recA (Protein RecA), Flavobacterium johnsoniae

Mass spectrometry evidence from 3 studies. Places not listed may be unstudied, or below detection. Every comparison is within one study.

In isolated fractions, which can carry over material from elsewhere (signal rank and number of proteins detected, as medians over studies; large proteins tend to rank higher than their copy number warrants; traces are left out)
cultured cells, membranes | rank 140 of 1700 (2 studies, 95 to 180)
cultured cells, soluble fraction | rank 360 of 2400 (1 study)
cultured cells, outer membrane | rank 430 of 1800 (1 study)